## rplT, Large ribosomal subunit protein bL20, Pseudomonas putida

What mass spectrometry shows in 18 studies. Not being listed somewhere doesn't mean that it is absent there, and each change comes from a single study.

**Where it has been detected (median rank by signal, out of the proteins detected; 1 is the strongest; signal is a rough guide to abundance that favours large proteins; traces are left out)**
* cultured cells	#130 of 2000 (17 studies, middle half 120 to 190)

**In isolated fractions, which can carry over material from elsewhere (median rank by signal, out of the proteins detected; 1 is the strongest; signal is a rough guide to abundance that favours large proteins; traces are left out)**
* cultured cells, membranes	#590 of 2400 (1 study)

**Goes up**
* engineered Pseudomonas putida KT2440 strain grown in M9 minimal medium | L-malate added to D-alanine vs D-alanine alone | 1.5-fold (n=3)

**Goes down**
* Pseudomonas putida KT2440 isoprenol-producing CRISPRi strains | CRISPRi of PP_0813, PP_0814, PP_1769 vs control strain | 2-fold (n=3)
* Pseudomonas putida KT2440 CRISPRi strains engineered for isoprenol production | CRISPRi PP_0368+PP_0751+PP_0812+PP_0815 vs control strain | 1.6-fold (n=3)
* Pseudomonas putida KT2440 CRISPRi strains engineered for isoprenol production | CRISPRi PP_0368+PP_0812+PP_0813+PP_0815 vs control strain | 1.6-fold (n=3)
* Pseudomonas putida KT2440 CRISPRi strains engineered for isoprenol production | CRISPRi PP_0812+PP_0815+PP_4189 vs control strain | 1.6-fold (n=3)
* Pseudomonas putida KT2440 CRISPRi strains engineered for isoprenol production | CRISPRi PP_0813+PP_0814+PP_0815 vs control strain | 1.8-fold (n=3)